**Mus musculus Crat – Carnitine O-acetyltransferase (entries 1 to 181 of 362)**

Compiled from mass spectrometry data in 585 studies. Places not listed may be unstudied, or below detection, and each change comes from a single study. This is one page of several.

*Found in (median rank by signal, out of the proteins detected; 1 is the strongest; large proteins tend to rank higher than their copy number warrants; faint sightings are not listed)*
* sperm [no. 38 of 4200 (3 studies, 33 to 120)]
* left ventricle [no. 140 of 4600 (7 studies, 76 to 230)]
* right ventricle [no. 150 of 4800 (4 studies, 130 to 220)]
* brown adipose tissue [no. 150 of 3800 (12 studies, middle half 120 to 170)]
* left atrium [no. 180 of 5300 (2 studies, 140 to 220)]
* adipose tissue [no. 210 of 6500 (1 study)]
* heart infarct border zone [no. 140 of 2900 (1 study)]
* right atrium [no. 200 of 5500 (2 studies, 150 to 250)]
* diaphragm [no. 210 of 6100 (1 study)]
* gonadal adipose tissue [no. 240 of 6400 (1 study)]
* muscle [no. 180 of 3500 (3 studies, 150 to 200)]
* heart [no. 200 of 3300 (40 studies, middle half 140 to 240)]
* heart left ventricle [no. 180 of 2500 (8 studies, middle half 130 to 210)]
* round spermatids [no. 280 of 6100 (2 studies, 250 to 300)]
* extensor digitorum longus muscle [no. 210 of 3400 (2 studies, 180 to 240)]
* cardiomyocytes [no. 150 of 1600 (4 studies, 100 to 310)]
* soleus muscle [no. 250 of 3500 (8 studies, middle half 200 to 360)]
* quadriceps muscle [no. 250 of 3100 (3 studies, 230 to 420)]
* testis [no. 340 of 5200 (9 studies, middle half 240 to 730)]
* skeletal muscle [no. 320 of 3200 (17 studies, middle half 240 to 370)]
* triceps brachii muscle [no. 270 of 2000 (1 study)]
* submandibular gland [no. 440 of 3900 (1 study)]
* gastrocnemius muscle [no. 380 of 2700 (7 studies, 280 to 430)]
* tibialis anterior muscle [no. 330 of 1900 (4 studies, 260 to 360)]
* kidney [no. 580 of 4600 (28 studies, middle half 470 to 760)]
* flexor digitorum brevis muscle [no. 360 of 1700 (1 study)]
* subcutaneous adipose tissue [no. 720 of 6200 (2 studies, 550 to 880)]
* epididymal white adipose tissue [no. 650 of 4800 (5 studies, 220 to 1500)]
* skeletal muscle fibers [no. 390 of 1700 (2 studies, 120 to 660)]
* gonadal white adipocytes [no. 860 of 7600 (1 study)]
* thoracic aorta [no. 670 of 4400 (2 studies, 180 to 1200)]
* alveolar type 2 cells [no. 650 of 3700 (1 study)]
* 3T3-L1 adipocytes [no. 510 of 2200 (1 study)]
* cortical astrocytes [no. 920 of 6500 (1 study)]
* muscle-tendon junction [no. 700 of 3400 (1 study)]
* subcutaneous white adipose tissue [no. 950 of 6100 (3 studies, 220 to 1000)]
* N9 microglia [no. 1000 of 6300 (1 study)]
* kidney (Mus musculus with Mouse kidney parvovirus) [no. 580 of 2100 (1 study)]
* bone marrow-derived dendritic cells (Mus musculus with Murine coronavirus) [no. 640 of 2600 (1 study)]
* forebrain [no. 1100 of 7600 (1 study)]
* back skin dermis [no. 580 of 1900 (1 study)]
* type II pneumocytes [no. 580 of 1600 (1 study)]
* kidney tubules [no. 1100 of 6100 (2 studies, 990 to 1200)]
* large intestine [no. 1200 of 7300 (1 study)]
* gastric epithelial cells [no. 960 of 4400 (1 study)]
* visceral adipose tissue [no. 1200 of 6300 (2 studies, 660 to 1700)]
* rectus femoris muscle [no. 760 of 2700 (1 study)]
* ear dermis [no. 660 of 2000 (1 study)]
* cultured hippocampal neurons [no. 1000 of 4400 (1 study)]
* colon epithelium (Mus musculus with Citrobacter rodentium) [no. 1300 of 6300 (1 study)]
* small intestine epithelium [no. 1000 of 4200 (2 studies, 690 to 1400)]
* thalamus [no. 1500 of 8800 (1 study)]
* aorta [no. 980 of 3600 (5 studies, 790 to 1300)]
* stomach [no. 1400 of 7700 (3 studies, 720 to 3200)]
* astrocytes [no. 1400 of 6800 (2 studies, 740 to 2000)]
* glomeruli [no. 1700 of 9700 (1 study)]
* sublingual gland [no. 1100 of 3900 (1 study)]
* peritoneal macrophages [no. 1500 of 6800 (1 study)]
* nucleus accumbens [no. 1300 of 5400 (1 study)]
* skin [no. 1400 of 5400 (2 studies, 790 to 1900)]
* NSC-34 cells [no. 1500 of 6300 (1 study)]
* colon epithelial cells [no. 1500 of 5800 (4 studies, 920 to 2000)]
* hepatocytes [no. 1600 of 6600 (3 studies, 980 to 1600)]
* splenic red pulp macrophages [no. 1600 of 6400 (1 study)]
* preosteoclasts [no. 1500 of 5600 (1 study)]
* lung [no. 1500 of 5800 (17 studies, middle half 1500 to 1800)]
* Y1 cells [no. 1200 of 3400 (1 study)]
* kidney glomerulus [no. 2000 of 8800 (1 study)]
* neural stem cells [no. 1300 of 4000 (1 study)]
* kidney cortex [no. 890 of 1700 (2 studies, 660 to 1100)]
* midbrain [no. 1500 of 5100 (1 study)]
* brain endothelial cells [no. 1400 of 4300 (5 studies, 1000 to 2000)]
* cortical cultures [no. 1400 of 4200 (1 study)]
* peritoneal mast cells [no. 1500 of 4700 (1 study)]
* microglia [no. 1700 of 6000 (9 studies, middle half 1500 to 1800)]
* cortical cultures (Mus musculus with Human alphaherpesvirus 1) [no. 1400 of 4100 (1 study)]
* dorsal root ganglion macrophages [no. 960 of 1900 (1 study)]
* mammary xenograft tumor (Homo sapiens with Mus musculus) [no. 2000 of 8100 (1 study)]
* bone marrow [no. 1800 of 6200 (3 studies, 1100 to 2500)]
* tendon [no. 1400 of 3600 (1 study)]
* mixed forebrain culture [no. 1300 of 3300 (1 study)]
* dentate gyrus [no. 1600 of 4700 (1 study)]
* hippocampal neurons [no. 2000 of 7300 (2 studies, 1400 to 2600)]
* brain [no. 1800 of 5600 (37 studies, middle half 1300 to 2300)]
* dorsal root ganglion [no. 2100 of 7900 (3 studies, 480 to 2700)]
* cortex [no. 1500 of 4200 (3 studies, 840 to 2400)]
* bone marrow-derived dendritic cells [no. 1300 of 2900 (2 studies, 590 to 2000)]
* hypothalamus [no. 1900 of 6200 (6 studies, 1200 to 2800)]
* striatum [no. 1800 of 5700 (7 studies, 1000 to 2100)]
* KP-1 cells [no. 1400 of 3600 (1 study)]
* mesangial cells [no. 1400 of 3500 (1 study)]
* aortic arch [no. 1100 of 1900 (2 studies, 1000 to 1100)]
* peritoneal exudate cells [no. 1700 of 4700 (1 study)]
* lung neutrophils [no. 1500 of 3800 (1 study)]
* small intestine [no. 1800 of 5200 (3 studies, 370 to 2100)]
* prefrontal cortex [no. 1800 of 5600 (4 studies, 1600 to 2200)]
* superior mesenteric artery [no. 1200 of 2400 (1 study)]
* glomerulus [no. 1600 of 4200 (5 studies, 1500 to 3000)]
* reprogrammed hepatocytes [no. 1600 of 3800 (1 study)]
* Hoxb8-derived macrophages [no. 1700 of 4300 (1 study)]
* liver [no. 1800 of 5100 (76 studies, middle half 1400 to 2200)]
* corpus callosum [no. 1800 of 5100 (2 studies, 1000 to 2600)]
* intestine [no. 2000 of 6000 (4 studies, 920 to 4200)]
* neuroblastoma tumor [no. 2300 of 8200 (2 studies, 2000 to 2700)]
* B16-F10 cells [no. 2200 of 7400 (1 study)]
* reticulocytes [no. 1300 of 2500 (1 study)]
* cerebellum [no. 2000 of 6000 (7 studies, 1100 to 3800)]
* back skin [no. 1600 of 3600 (1 study)]
* blood myeloid cells [no. 2000 of 6000 (1 study)]
* liver-recruited macrophages [no. 1800 of 4600 (1 study)]
* bone marrow-derived macrophages [no. 2100 of 6100 (9 studies, middle half 1600 to 2300)]
* frontal cortex [no. 1900 of 5400 (2 studies, 1500 to 2400)]
* ventral tegmental area [no. 1500 of 3200 (1 study)]
* GT1-7 cells [no. 1600 of 3700 (1 study)]
* KPK cells [no. 1600 of 3700 (1 study)]
* thymus [no. 2400 of 7900 (2 studies, 1300 to 3500)]
* glomerular endothelial cells [no. 1700 of 4000 (1 study)]
* ML-1 cells [no. 2300 of 7000 (1 study)]
* Neuro-2a cells [no. 2400 of 7200 (2 studies, 2300 to 2400)]
* macrophages [no. 2100 of 5500 (2 studies, 2000 to 2100)]
* hippocampus [no. 1900 of 4500 (35 studies, middle half 1500 to 2300)]
* Purkinje cells [no. 1400 of 2600 (1 study)]
* brainstem [no. 2000 of 5000 (2 studies, 1700 to 2200)]
* muscle stem cells [no. 2200 of 5900 (2 studies, 1600 to 2700)]
* cardiac outflow tract [no. 2300 of 6200 (1 study)]
* liver sinusoidal endothelial cells [no. 2300 of 6500 (1 study)]
* intestinal epithelial cells [no. 2400 of 7300 (1 study)]
* alveolar macrophages [no. 1800 of 4000 (1 study)]
* cultured microglia [no. 2500 of 7000 (1 study)]
* colon (Mus musculus with Citrobacter rodentium) [no. 2000 of 4700 (1 study)]
* circle of Willis [no. 1900 of 4000 (1 study)]
* aortic root [no. 1500 of 2400 (1 study)]
* spinal cord neural stem cells [no. 2200 of 5400 (1 study)]
* fibroblasts [no. 2400 of 6400 (2 studies, 2100 to 2700)]
* osteoclasts [no. 1800 of 3400 (1 study)]
* LM3 cells [no. 2300 of 5800 (1 study)]
* lymph node fibroblastic reticular cells [no. 1600 of 2800 (1 study)]
* cecum [no. 2000 of 4200 (1 study)]
* spinal cord [no. 1800 of 3400 (4 studies, 1600 to 2300)]
* cerebral cortex [no. 2300 of 5000 (13 studies, middle half 1400 to 2500)]
* pancreas [no. 2800 of 7400 (2 studies, 2300 to 3200)]
* olfactory bulb [no. 2300 of 5200 (2 studies, 2200 to 2500)]
* paw skin [no. 2700 of 6900 (2 studies, 2100 to 3300)]
* podocytes [no. 2400 of 5500 (2 studies, 1800 to 3100)]
* jejunum [no. 2400 of 5400 (3 studies, 1900 to 3400)]
* spermatocytes [no. 2800 of 7000 (1 study)]
* sciatic nerve [no. 2800 of 6700 (4 studies, 2500 to 3300)]
* cortical neurons [no. 2600 of 5800 (6 studies, 1400 to 3400)]
* cancer-associated fibroblasts [no. 2500 of 5500 (1 study)]
* primary neurons [no. 3300 of 9200 (1 study)]
* forebrain excitatory neurons [no. 2400 of 4700 (1 study)]
* iKras PDAC cells [no. 2500 of 5100 (1 study)]
* MH22a cells [no. 2800 of 6300 (1 study)]
* proximal colon [no. 2700 of 5900 (1 study)]
* spinal cord stem cell cultures [no. 2500 of 4900 (1 study)]
* NIH-3T3 cells [no. 2900 of 6800 (1 study)]
* pancreatic ductal adenocarcinoma xenograft (Homo sapiens with Mus musculus) [no. 1900 of 2800 (1 study)]
* pancreatic islets [no. 3300 of 8500 (2 studies, 3100 to 3600)]
* pelvis [no. 2800 of 6100 (1 study)]
* cortical GFP-negative cells [no. 2300 of 3900 (2 studies, 2000 to 2600)]
* inhibitory forebrain neurons [no. 2300 of 3800 (1 study)]
* distal colon [no. 2900 of 6000 (1 study)]
* spinal cord macrophages [no. 3400 of 8400 (1 study)]
* forearm bone [no. 3000 of 6400 (1 study)]
* hepatoma cells [no. 3500 of 8600 (1 study)]
* fetal liver HSPCs [no. 2400 of 3800 (1 study)]
* colon [no. 2700 of 4800 (7 studies, 1300 to 5400)]
* small cell lung cancer cells [no. 3000 of 5700 (1 study)]
* ileum [no. 3100 of 6100 (1 study)]
* AML12 cells [no. 2500 of 4100 (3 studies, 1400 to 3200)]
* naive CD4+ T cells [no. 2600 of 4200 (2 studies, 2200 to 2900)]
* mIMCD3 cells [no. 3000 of 5500 (1 study)]
* activated CD4+ T cells [no. 2800 of 4800 (1 study)]
* embryo head [no. 3500 of 7400 (1 study)]
* cortico-hippocampal neurons [no. 2500 of 3800 (1 study)]
* neural retina [no. 3000 of 5300 (1 study)]
* spleen [no. 3700 of 8100 (7 studies, 1500 to 4400)]
* liver endothelial cells [no. 2700 of 4100 (1 study)]
* lung fibroblasts [no. 3600 of 7100 (1 study)]
* hippocampal CA pyramidal cell layer [no. 2600 of 3800 (1 study)]
* femur [no. 3400 of 6200 (1 study)]